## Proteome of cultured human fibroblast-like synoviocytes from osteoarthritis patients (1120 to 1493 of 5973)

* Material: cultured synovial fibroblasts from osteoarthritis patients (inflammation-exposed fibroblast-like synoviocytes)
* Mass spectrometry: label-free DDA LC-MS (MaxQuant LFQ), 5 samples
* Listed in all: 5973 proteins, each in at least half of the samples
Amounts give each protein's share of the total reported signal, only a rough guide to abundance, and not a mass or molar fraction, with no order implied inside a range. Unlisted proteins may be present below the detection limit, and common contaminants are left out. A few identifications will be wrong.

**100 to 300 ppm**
Complex I assembly factor ACAD9, mitochondrial (ACAD9) [Q9H845]; Acetyl-CoA acetyltransferase, cytosolic (ACAT2) [Q9BWD1]; Golgi resident protein GCP60 (ACBD3) [Q9H3P7]; Angiotensin-converting enzyme (ACE) [P12821]; Fatty acid CoA ligase Acsl3 (ACSL3) [O95573]; Beta-actin-like protein 2 (ACTBL2) [Q562R1]; Adenylosuccinate lyase (ADSL) [P30566]; Aminoacyl tRNA synthase complex-interacting multifunctional protein 1 (AIMP1) [Q12904]; AH receptor-interacting protein (AIP) [O00170]; Aldehyde dehydrogenase 1A1 (ALDH1A1) [P00352]; AMP deaminase 2 (AMPD2) [Q01433]; Ankyrin 2 (ANK2) [I6L894]; Rabankyrin-5 (ANKFY1) [Q9P2R3]; Acidic leucine-rich nuclear phosphoprotein 32 family member B (ANP32B) [Q92688]; AP-1 complex subunit gamma-1 (AP1G1) [O43747]; DCC-interacting protein 13-beta (APPL2) [Q8NEU8]; ADP-ribosylation factor 6 (ARF6) [P62330]; Rho GTPase-activating protein 17 (ARHGAP17) [Q68EM7]; Rho guanine nucleotide exchange factor 2 (ARHGEF2) [Q92974]; ATP synthase peripheral stalk subunit F6, mitochondrial (ATP5PF) [P18859]; V-type proton ATPase subunit d 1 (ATP6V0D1) [P61421]; V-type proton ATPase subunit C 1 (ATP6V1C1) [P21283]; V-type proton ATPase subunit H (ATP6V1H) [Q9UI12]; Ataxin-2-like protein (ATXN2L) [Q8WWM7]; Beta-2-microglobulin (B2M) [P61769]; Myc box-dependent-interacting protein 1 (BIN1) [O00499].
ADP-ribosyl cyclase/cyclic ADP-ribose hydrolase 2 (BST1) [Q10588]; Uncharacterized protein C1orf198 (C1orf198) [Q9H425]; Caprin-1 (CAPRIN1) [Q14444]; Calcium-regulated heat-stable protein 1 (CARHSP1) [Q9Y2V2]; Cell cycle and apoptosis regulator protein 2 (CCAR2) [Q8N163]; Coiled-coil domain-containing protein 158 (CCDC158) [Q5M9N0]; Cell migration-inducing and hyaluronan-binding protein (CEMIP) [Q8WUJ3]; MICOS complex subunit MIC19 (CHCHD3) [Q9NX63]; Chitinase-3-like protein 1 (CHI3L1) [P36222]; Clathrin interactor 1 (CLINT1) [Q14677]; Carboxymethylenebutenolidase homolog (CMBL) [Q96DG6]; Collagen alpha-1(III) chain (COL3A1) [P02461]; Collagen alpha-1(VIII) chain (COL8A1) [P27658]; COP9 signalosome complex subunit 3 (COPS3) [Q9UNS2]; Protein CREG1 (CREG1) [O75629]; Cytochrome c1, heme protein, mitochondrial (CYC1) [P08574]; ATP-dependent RNA helicase DHX30 (DHX30) [Q7L2E3]; DnaJ homolog subfamily A member 1 (DNAJA1) [P31689]; DnaJ homolog subfamily A member 2 (DNAJA2) [O60884]; DnaJ homolog subfamily B member 11 (DNAJB11) [Q9UBS4]; Aspartyl aminopeptidase (DNPEP) [Q9ULA0]; Dedicator of cytokinesis protein 7 (DOCK7) [Q96N67]; Dipeptidyl peptidase 3 (DPP3) [Q9NY33]; Dynein light chain roadblock-type 1 (DYNLRB1) [Q9NP97]; Enoyl-CoA delta isomerase 2 (ECI2) [O75521]; EGF-containing fibulin-like extracellular matrix protein 1 (EFEMP1) [Q12805].
EH domain-containing protein 4 (EHD4) [Q9H223]; Eukaryotic translation initiation factor 3 subunit D (EIF3D) [O15371]; Eukaryotic translation initiation factor 3 subunit G (EIF3G) [O75821]; Eukaryotic initiation factor 4A-II (EIF4A2) [Q14240]; Eukaryotic initiation factor 4A-III (EIF4A3) [P38919]; Ectonucleotide pyrophosphatase/phosphodiesterase family member 1 (ENPP1) [P22413]; Epsin-1 (EPN1) [Q9Y6I3]; Endoplasmic reticulum aminopeptidase 1 (ERAP1) [Q9NZ08]; Eukaryotic peptide chain release factor subunit 1 (ETF1) [P62495]; Persulfide dioxygenase ETHE1, mitochondrial (ETHE1) [O95571]; Exocyst complex component 4 (EXOC4) [Q96A65]; Fatty acid-binding protein 5 (FABP5) [Q01469]; FAS-associated factor 2 (FAF2) [Q96CS3]; Phenylalanine--tRNA ligase alpha subunit (FARSA) [Q9Y285]; Ferrochelatase, mitochondrial (FECH) [P22830]; Flotillin-2 (FLOT2) [Q14254]; Far upstream element-binding protein 3 (FUBP3) [Q96I24]; RNA-binding protein FUS (FUS) [P35637]; Guanylate-binding protein 1 (GBP1) [P32455]; Glutamate--cysteine ligase regulatory subunit (GCLM) [P48507]; GDP-mannose 4,6 dehydratase (GMDS) [O60547]; Glia maturation factor beta (GMFB) [P60983]; Mannose-1-phosphate guanylyltransferase catalytic subunit beta (GMPPB) [Q9Y5P6]; Golgi reassembly-stacking protein 2 (GORASP2) [Q9H8Y8]; General transcription factor II-I (GTF2I) [P78347]; Glycogen [starch] synthase, muscle (GYS1) [P13807].
Histone H1.0 (H1-0) [P07305]; Heme-binding protein 2 (HEBP2) [Q9Y5Z4]; 3-hydroxyisobutyryl-CoA hydrolase, mitochondrial (HIBCH) [Q6NVY1]; Heterogeneous nuclear ribonucleoprotein A/B (HNRNPAB) [Q99729]; Heterogeneous nuclear ribonucleoprotein F (HNRNPF) [P52597]; Hydroxysteroid dehydrogenase-like protein 2 (HSDL2) [Q6YN16]; Heat shock 70 kDa protein 12A (HSPA12A) [O43301]; Insulin-degrading enzyme (IDE) [P14735]; Gamma-interferon-inducible protein 16 (IFI16) [Q16666]; Cation-independent mannose-6-phosphate receptor (IGF2R) [P11717]; Inhibitor of nuclear factor kappa-B kinase-interacting protein (IKBIP) [Q70UQ0]; 2-hydroxyacyl-CoA lyase 2 (ILVBL) [A1L0T0]; Inositol 1,4,5-trisphosphate-gated calcium channel ITPR3 (ITPR3) [Q14573]; Isovaleryl-CoA dehydrogenase, mitochondrial (IVD) [P26440]; Serine beta-lactamase-like protein LACTB, mitochondrial (LACTB) [P83111]; Laminin subunit gamma-1 (LAMC1) [P11047]; Ragulator complex protein LAMTOR1 (LAMTOR1) [Q6IAA8]; Ragulator complex protein LAMTOR5 (LAMTOR5) [O43504]; La-related protein 1 (LARP1) [Q6PKG0]; Lanosterol synthase (LSS) [P48449]; Muscleblind-like protein 1 (MBNL1) [Q9NR56]; Malignant T-cell-amplified sequence 1 (MCTS1/MCTS2) [Q9ULC4]; Calcium uniporter protein, mitochondrial (MCU) [Q8NE86]; NAD-dependent malic enzyme, mitochondrial (ME2) [P23368]; Protein MEMO1 (MEMO1) [Q9Y316]; 3-mercaptopyruvate sulfurtransferase (MPST) [P25325].
Large ribosomal subunit protein mL49 (MRPL49) [Q13405]; E3 ubiquitin-protein ligase MYCBP2 (MYCBP2) [O75592]; Myosin-14 (MYH14) [Q7Z406]; N-alpha-acetyltransferase 15, NatA auxiliary subunit (NAA15) [Q9BXJ9]; ATP-dependent (S)-NAD(P)H-hydrate dehydratase (NAXD) [Q8IW45]; NADH dehydrogenase [ubiquinone] 1 alpha subcomplex subunit 5 (NDUFA5) [Q16718]; NADH dehydrogenase [ubiquinone] flavoprotein 1, mitochondrial (NDUFV1) [P49821]; Serine/threonine-protein kinase Nek9 (NEK9) [Q8TD19]; Neurogenic locus notch homolog protein 2 (NOTCH2) [Q04721]; Nuclear migration protein nudC (NUDC) [Q9Y266]; Nuclear pore complex protein Nup93 (NUP93) [Q8N1F7]; OCIA domain-containing protein 1 (OCIAD1) [Q9NX40]; Optineurin (OPTN) [Q96CV9]; Oxysterol-binding protein 1 (OSBP) [P22059]; Oligosaccharyltransferase complex subunit OSTC (OSTC) [Q9NRP0]; Platelet-activating factor acetylhydrolase IB subunit beta (PAFAH1B1) [P43034]; Platelet-activating factor acetylhydrolase IB subunit alpha2 (PAFAH1B2) [P68402]; Polyadenylate-binding protein-interacting protein 1 (PAIP1) [Q9H074]; Bifunctional 3'-phosphoadenosine 5'-phosphosulfate synthase 2 (PAPSS2) [O95340]; Poly [ADP-ribose] polymerase 1 (PARP1) [P09874]; Protein mono-ADP-ribosyltransferase PARP4 (PARP4) [Q9UKK3]; Protein PAXX (PAXX) [Q9BUH6]; 28 kDa heat- and acid-stable phosphoprotein (PDAP1) [Q13442]; Pyruvate dehydrogenase E1 component subunit alpha, somatic form, mitochondrial (PDHA1) [P08559]; Profilin-2 (PFN2) [P35080]; Phosphopentomutase (PGM2) [Q96G03].
Phosphatidylinositol transfer protein alpha isoform (PITPNA) [Q00169]; Phospholipase A-2-activating protein (PLAA) [Q9Y263]; Proteolipid protein 2 (PLP2) [Q04941]; NADPH--cytochrome P450 reductase (POR) [P16435]; Peptidyl-prolyl cis-trans isomerase H (PPIH) [O43447]; Prolyl endopeptidase (PREP) [P48147]; 5'-AMP-activated protein kinase catalytic subunit alpha-1 (PRKAA1) [Q13131]; Interferon-inducible double-stranded RNA-dependent protein kinase activator A (PRKRA) [O75569]; Protein arginine N-methyltransferase 5 (PRMT5) [O14744]; Proteasome subunit alpha type-4 (PSMA4) [P25789]; 26S proteasome non-ATPase regulatory subunit 14 (PSMD14) [O00487]; 26S proteasome non-ATPase regulatory subunit 8 (PSMD8) [P48556]; 26S proteasome non-ATPase regulatory subunit 9 (PSMD9) [O00233]; Pentatricopeptide repeat-containing protein 1, mitochondrial (PTCD1) [O75127]; Prostaglandin F2 receptor negative regulator (PTGFRN) [Q9P2B2]; Serine/threonine-protein phosphatase 2A activator (PTPA) [Q15257]; Tyrosine-protein phosphatase non-receptor type 23 (PTPN23) [Q9H3S7]; Poly(U)-binding-splicing factor PUF60 (PUF60) [Q9UHX1]; Apoptosis-associated speck-like protein containing a CARD (PYCARD) [Q9ULZ3]; Ras-related protein Rab-1B (RAB1B) [Q9H0U4]; E3 SUMO-protein ligase RanBP2 (RANBP2) [P49792]; Ran GTPase-activating protein 1 (RANGAP1) [P46060]; Ras-associated and pleckstrin homology domains-containing protein 1 (RAPH1) [Q70E73]; RNA-binding protein 14 (RBM14) [Q96PK6]; RNA-binding protein 3 (RBM3) [P98179]; Reticulocalbin-2 (RCN2) [Q14257].
Small ribosomal subunit protein uS19 (RPS15) [P62841]; Reticulon-1 (RTN1) [Q16799]; Reticulon-3 (RTN3) [O95197]; Phosphatidylinositol-3-phosphatase SAC1 (SACM1L) [Q9NTJ5]; SUMO-activating enzyme subunit 1 (SAE1) [Q9UBE0]; Sorting and assembly machinery component 50 homolog (SAMM50) [Q9Y512]; Saccharopine dehydrogenase-like oxidoreductase (SCCPDH) [Q8NBX0]; SEC23-interacting protein (SEC23IP) [Q9Y6Y8]; Protein transport protein Sec24A (SEC24A) [O95486]; Protein transport protein Sec61 subunit alpha isoform 1 (SEC61A1) [P61619]; Translocation protein SEC63 homolog (SEC63) [Q9UGP8]; Protein SET (SET) [Q01105]; Splicing factor 3B subunit 3 (SF3B3) [Q15393]; Endophilin-B1 (SH3GLB1) [Q9Y371]; Superkiller complex protein 2 (SKIC2) [Q15477]; Superkiller complex protein 3 (SKIC3) [Q6PGP7]; Tricarboxylate transport protein, mitochondrial (SLC25A1) [P53007]; Mitochondrial 2-oxoglutarate/malate carrier protein (SLC25A11) [Q02978]; Electrogenic aspartate/glutamate antiporter SLC25A12, mitochondrial (SLC25A12) [O75746]; Amino acid transporter heavy chain SLC3A2 (SLC3A2) [P08195]; STE20-like serine/threonine-protein kinase (SLK) [Q9H2G2]; Small nuclear ribonucleoprotein Sm D2 (SNRPD2) [P62316]; NHP2-like protein 1 (SNU13) [P55769]; Sorting nexin-5 (SNX5) [Q9Y5X3]; Sorbin and SH3 domain-containing protein 2 (SORBS2) [O94875]; Vinexin (SORBS3) [O60504].
Signal peptidase complex subunit 2 (SPCS2) [Q15005]; Signal recognition particle subunit SRP54 (SRP54) [P61011]; Signal recognition particle subunit SRP68 (SRP68) [Q9UHB9]; Signal recognition particle subunit SRP72 (SRP72) [O76094]; Serine/arginine-rich splicing factor 2 (SRSF2) [Q01130]; Serine/arginine-rich splicing factor 4 (SRSF4) [Q08170]; Double-stranded RNA-binding protein Staufen homolog 1 (STAU1) [O95793]; Stimulator of interferon genes protein (STING1) [Q86WV6]; Syntaxin-12 (STX12) [Q86Y82]; Syntaxin-binding protein 1 (STXBP1) [P61764]; Activated RNA polymerase II transcriptional coactivator p15 (SUB1) [P53999]; Protein SGT1 homolog (SUGT1) [Q9Y2Z0]; SUN domain-containing protein 1 (SUN1) [O94901]; Thyroid hormone receptor-associated protein 3 (THRAP3) [Q9Y2W1]; Protein disulfide-isomerase TMX3 (TMX3) [Q96JJ7]; Tenascin XB (TNXB) [A0A3B3ISX9]; Thyroid receptor-interacting protein 6 (TRIP6) [Q15654]; Translin-associated protein X (TSNAX) [Q99598]; Tubulin alpha-4A chain (TUBA4A) [P68366]; Twinfilin-2 (TWF2) [Q6IBS0]; Thioredoxin-like protein 1 (TXNL1) [O43396]; Splicing factor U2AF 35 kDa subunit (U2AF1) [Q01081]; Splicing factor U2AF 65 kDa subunit (U2AF2) [P26368]; NEDD8-activating enzyme E1 catalytic subunit (UBA3) [Q8TBC4]; NEDD8-conjugating enzyme Ubc12 (UBE2M) [P61081]; E3 UFM1-protein ligase 1 (UFL1) [O94874].
Cytochrome b-c1 complex subunit Rieske, mitochondrial (UQCRFS1/UQCRFS1P1) [P47985]; Uroporphyrinogen decarboxylase (UROD) [P06132]; Prefoldin subunit 3 (VBP1) [P61758]; Intermembrane lipid transfer protein VPS13C (VPS13C) [Q709C8]; Vacuolar protein sorting-associated protein 4B (VPS4B) [O75351]; Vacuolar protein sorting-associated protein VTA1 homolog (VTA1) [Q9NP79]; Zinc finger CCCH-type antiviral protein 1 (ZC3HAV1) [Q7Z2W4].

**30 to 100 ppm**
ATP-binding cassette sub-family F member 1 (ABCF1) [Q8NE71]; Acyl-CoA synthetase short-chain family member 3, mitochondrial (ACSS3) [Q9H6R3]; Beta-centractin (ACTR1B) [P42025]; Adenylosuccinate synthetase isozyme 2 (ADSS2) [P30520]; Activator of 90 kDa heat shock protein ATPase homolog 1 (AHSA1) [O95433]; Axin interactor, dorsalization-associated protein (AIDA) [Q96BJ3]; THO complex subunit 4 (ALYREF) [Q86V81]; AP-3 complex subunit mu-1 (AP3M1) [Q9Y2T2]; Acylamino-acid-releasing enzyme (APEH) [P13798]; DCC-interacting protein 13-alpha (APPL1) [Q9UKG1]; ADP-ribosylation factor-like protein 8B (ARL8B) [Q9NVJ2]; Ubiquitin-like modifier-activating enzyme ATG7 (ATG7) [O95352]; Endoplasmic reticulum transmembrane helix translocase (ATP13A1) [Q9HD20]; ATP synthase F(0) complex subunit e, mitochondrial (ATP5ME) [P56385]; Bcl-2-like protein 13 (BCL2L13) [Q9BXK5]; Dehydrogenase/reductase SDR family member 6 (BDH2) [Q9BUT1]; UPF0696 protein C11orf68 (C11orf68) [Q9H3H3]; Cell division cycle and apoptosis regulator protein 1 (CCAR1) [Q8IX12]; PAT complex subunit CCDC47 (CCDC47) [Q96A33]; Copper chaperone for superoxide dismutase (CCS) [O14618].
Cyclin-dependent kinase 4 (CDK4) [P11802]; CDK5 regulatory subunit-associated protein 3 (CDK5RAP3) [Q96JB5]; COMM domain-containing protein 9 (COMMD9) [Q9P000]; COP9 signalosome complex subunit 5 (COPS5) [Q92905]; COP9 signalosome complex subunit 8 (COPS8) [Q99627]; Carnitine O-acetyltransferase (CRAT) [P43155]; Cysteine-rich protein 1 (CRIP1) [P50238]; Crk-like protein (CRKL) [P46109]; Casein kinase II subunit alpha (CSNK2A1/CSNK2A3) [P68400]; Cullin-3 (CUL3) [Q13618]; Cytoglobin (CYGB) [Q8WWM9]; DDRGK domain-containing protein 1 (DDRGK1) [Q96HY6]; ATP-dependent RNA helicase DDX19A (DDX19A) [Q9NUU7]; Dehydrogenase/reductase SDR family member 7 (DHRS7) [Q9Y394]; H/ACA ribonucleoprotein complex subunit DKC1 (DKC1) [O60832]; Desmoplakin (DSP) [P15924]; Cytoplasmic dynein 1 light intermediate chain 1 (DYNC1LI1) [Q9Y6G9]; Ethylmalonyl-CoA decarboxylase (ECHDC1) [Q9NTX5]; EF-hand domain-containing protein D2 (EFHD2) [Q96C19]; Epidermal growth factor receptor (EGFR) [P00533].
Eukaryotic translation initiation factor 3 subunit H (EIF3H) [O15372]; Eukaryotic translation initiation factor 3 subunit K (EIF3K) [Q9UBQ5]; Eukaryotic translation initiation factor 4 gamma 3 (EIF4G3) [A0A0U1RQK7]; ELAV-like protein 1 (ELAVL1) [Q15717]; Epithelial membrane protein 3 (EMP3) [P54852]; Endoglin (ENG) [P17813]; Epidermal growth factor receptor kinase substrate 8 (EPS8) [Q12929]; Fatty acid-binding protein, heart (FABP3) [P05413]; Oxaloacetate tautomerase FAHD1, mitochondrial (FAHD1) [Q6P587]; FERM, ARHGEF and pleckstrin domain-containing protein 1 (FARP1) [Q9Y4F1]; Farnesyl pyrophosphate synthase (FDPS) [P14324]; FH1/FH2 domain-containing protein 1 (FHOD1) [Q9Y613]; Peptidyl-prolyl cis-trans isomerase FKBP7 (FKBP7) [Q9Y680]; Alpha-ketoglutarate-dependent dioxygenase FTO (FTO) [Q9C0B1]; Tissue alpha-L-fucosidase (FUCA1) [P04066]; Plasma alpha-L-fucosidase (FUCA2) [Q9BTY2]; FYVE and coiled-coil domain-containing protein 1 (FYCO1) [Q9BQS8]; Ras GTPase-activating protein-binding protein 2 (G3BP2) [Q9UN86]; Galactokinase (GALK1) [P51570]; Polypeptide N-acetylgalactosaminyltransferase 2 (GALNT2) [Q10471].
Guanine nucleotide-binding protein subunit alpha-13 (GNA13) [Q14344]; Guanine nucleotide-binding protein G(q) subunit alpha (GNAQ) [P50148]; Guanine nucleotide-binding protein G(I)/G(S)/G(T) subunit beta-2 (GNB2) [P62879]; Guanine nucleotide-binding protein-like 1 (GNL1) [P36915]; GrpE protein homolog 1, mitochondrial (GRPEL1) [Q9HAV7]; Guanylate kinase (GUK1) [Q16774]; Very-long-chain (3R)-3-hydroxyacyl-CoA dehydratase 3 (HACD3) [Q9P035]; Probable E3 ubiquitin-protein ligase HERC4 (HERC4) [Q5GLZ8]; HLA class I histocompatibility antigen, C alpha chain (HLA-C) [P10321]; Heterogeneous nuclear ribonucleoprotein H3 (HNRNPH3) [P31942]; Hypoxanthine-guanine phosphoribosyltransferase (HPRT1) [P00492]; Heat shock protein beta-7 (HSPB7) [Q9UBY9]; Insulin-like growth factor-binding protein 5 (IGFBP5) [P24593]; Importin-4 (IPO4) [Q8TEX9]; Importin subunit alpha-4 (KPNA3) [O00505]; Putative RNA-binding protein Luc7-like 2 (LUC7L2) [Q9Y383]; Dolichyl-diphosphooligosaccharide--protein glycosyltransferase subunit MAGT1 (MAGT1) [Q9H0U3]; Mitogen-activated protein kinase kinase kinase kinase 4 (MAP4K4) [O95819]; Mitogen-activated protein kinase 14 (MAPK14) [Q16539]; Methionine adenosyltransferase 2 subunit beta (MAT2B) [Q9NZL9].
Mitochondrial antiviral-signaling protein (MAVS) [Q7Z434]; Lactadherin (MFGE8) [Q08431]; Glutathione S-transferase 3, mitochondrial (MGST3) [O14880]; MICOS complex subunit MIC13 (MICOS13) [Q5XKP0]; Malectin (MLEC) [Q14165]; Mannose-6-phosphate isomerase (MPI) [P34949]; Metallothionein-2 (MT2A/MT1G) [P02795]; Metaxin-2 (MTX2) [O75431]; Myeloid-derived growth factor (MYDGF) [Q969H8]; Unconventional myosin-XVIIIa (MYO18A) [Q92614]; NEDD8-activating enzyme E1 regulatory subunit (NAE1) [Q13564]; NADH dehydrogenase [ubiquinone] iron-sulfur protein 3, mitochondrial (NDUFS3) [O75489]; Neudesin (NENF) [Q9UMX5]; Nuclear factor 1 X-type (NFIX) [Q14938]; Deaminated glutathione amidase (NIT1) [Q86X76]; NPC intracellular cholesterol transporter 1 (NPC1) [O15118]; Pre-B-cell leukemia transcription factor-interacting protein 1 (PBXIP1) [Q96AQ6]; Proliferating cell nuclear antigen (PCNA) [P12004]; Phosphoribosylformylglycinamidine synthase (PFAS) [O15067]; Pleckstrin homology-like domain family B member 1 (PHLDB1) [Q86UU1].
Phosphatidylinositol transfer protein beta isoform (PITPNB) [P48739]; Multifunctional procollagen lysine hydroxylase and glycosyltransferase LH3 (PLOD3) [O60568]; Phospholipid phosphatase 1 (PLPP1) [O14494]; Phosphomannomutase 2 (PMM2) [O15305]; Pyridoxine-5'-phosphate oxidase (PNPO) [Q9NVS9]; GDP-fucose protein O-fucosyltransferase 1 (POFUT1) [Q9H488]; DNA-directed RNA polymerases I and III subunit RPAC1 (POLR1C) [O15160]; Serine/threonine-protein phosphatase PP1-beta catalytic subunit (PPP1CB) [P62140]; Protein phosphatase 1 regulatory subunit 14B (PPP1R14B) [Q96C90]; Phostensin (PPP1R18) [Q6NYC8]; Protein prune homolog 2 (PRUNE2) [Q8WUY3]; Proteasome subunit beta type-5 (PSMB5) [P28074]; Inactive tyrosine-protein kinase 7 (PTK7) [Q13308]; Dihydropteridine reductase (QDPR) [P09417]; Rab11 family-interacting protein 5 (RAB11FIP5) [Q9BXF6]; Ras-related protein Rab-21 (RAB21) [Q9UL25]; Rab3 GTPase-activating protein non-catalytic subunit (RAB3GAP2) [Q9H2M9]; Ran-specific GTPase-activating protein (RANBP1) [F6WQW2]; Rho-associated protein kinase 1 (ROCK1) [Q13464]; Large ribosomal subunit protein eL20 (RPL18A) [Q02543].
Large ribosomal subunit protein eL22 (RPL22) [P35268]; Large ribosomal subunit protein eL34 (RPL34) [P49207]; Small ribosomal subunit protein eS24 (RPS24) [P62847]; Ribosomal L1 domain-containing protein 1 (RSL1D1) [O76021]; RUN and FYVE domain-containing protein 1 (RUFY1) [Q96T51]; N-terminal kinase-like protein (SCYL1) [Q96KG9]; 45 kDa calcium-binding protein (SDF4) [Q9BRK5]; Septin-8 (SEPTIN8) [Q92599]; 14-3-3 protein sigma (SFN) [P31947]; SH3 and PX domain-containing protein 2B (SH3PXD2B) [A1X283]; Neutral amino acid transporter B(0) (SLC1A5) [Q15758]; Structural maintenance of chromosomes protein 1A (SMC1A) [Q14683]; Structural maintenance of chromosomes protein 3 (SMC3) [Q9UQE7]; Spermine synthase (SMS) [P52788]; U1 small nuclear ribonucleoprotein 70 kDa (SNRNP70) [P08621]; Signal recognition particle receptor subunit alpha (SRPRA) [P08240]; Signal transducing adapter molecule 1 (STAM) [Q92783]; Signal transducer and activator of transcription 6 (STAT6) [P42226]; Stromal interaction molecule 1 (STIM1) [Q13586]; Succinate--CoA ligase [ADP-forming] subunit beta, mitochondrial (SUCLA2) [Q9P2R7].
Transducin beta-like protein 2 (TBL2) [Q9Y4P3]; Very-long-chain enoyl-CoA reductase (TECR) [Q9NZ01]; Thrombospondin-2 (THBS2) [P35442]; Triokinase/FMN cyclase (TKFC) [Q3LXA3]; Transmembrane 9 superfamily member 3 (TM9SF3) [Q9HD45]; Tumor necrosis factor alpha-induced protein 2 (TNFAIP2) [Q03169]; TP53-binding protein 1 (TP53BP1) [Q12888]; Quinone oxidoreductase PIG3 (TP53I3) [Q53FA7]; Tumor protein D53 (TPD52L1) [Q16890]; Cdc42-interacting protein 4 (TRIP10) [Q15642]; Tubulin--tyrosine ligase-like protein 12 (TTLL12) [Q14166]; Thioredoxin domain-containing protein 12 (TXNDC12) [O95881]; Ubiquitin-conjugating enzyme E2 K (UBE2K) [P61086]; Ubiquitin-conjugating enzyme E2 Z (UBE2Z) [Q9H832]; Cytochrome b-c1 complex subunit 7 (UQCRB) [P14927]; Ubiquitin carboxyl-terminal hydrolase 7 (USP7) [Q93009]; Vesicle-associated membrane protein-associated protein B/C (VAPB) [O95292]; WASH complex subunit 5 (WASHC5) [Q12768]; Transcriptional coactivator YAP1 (YAP1) [P46937].